**RHOA – Transforming protein RhoA in Canis lupus**

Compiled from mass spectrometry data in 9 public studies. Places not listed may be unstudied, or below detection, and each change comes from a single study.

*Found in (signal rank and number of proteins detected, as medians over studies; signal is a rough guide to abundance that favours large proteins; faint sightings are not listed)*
endothelial colony-forming cells	#400 of 7200 (1 study)
mammary tumor	#280 of 2000 (1 study)
MDCK cells	#290 of 740 (1 study)
MDCK cells (Canis lupus familiaris with Influenza A virus)	#430 of 1300 (1 study)
SI-6 cells (Canis lupus familiaris with Influenza A virus)	#490 of 1300 (1 study)

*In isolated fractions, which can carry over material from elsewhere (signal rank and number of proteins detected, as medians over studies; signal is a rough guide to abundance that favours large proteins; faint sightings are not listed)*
MDCK cells, extracellular vesicles	#63 of 570 (1 study)
cerebrospinal fluid, extracellular vesicles	#210 of 1300 (1 study)
ileum, mucus	#460 of 3100 (1 study)
cerebrospinal fluid, SEC fraction 4	#280 of 1100 (1 study)
proximal colon, mucus	#480 of 3200 (1 study)
dog uterine stromal cells, extracellular vesicles	#410 of 2200 (1 study)
duodenum, mucus	#520 of 3300 (1 study)
jejunum, mucus	#570 of 3500 (1 study)
distal colon, mucus	#600 of 3600 (1 study)
cecum, mucus	#570 of 2700 (1 study)

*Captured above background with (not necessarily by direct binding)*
Pals1-APEX2-EGFP with H2O2 (0 min) vs no-peroxide control — streptavidin pull-downs of APEX2 proximity-labelled proteins from MDCK-II cells — 11x (n=3)

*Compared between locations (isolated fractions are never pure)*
SEC fraction 3 vs SEC fraction 5 — pooled cerebrospinal fluid from dogs — 410x higher (n=3)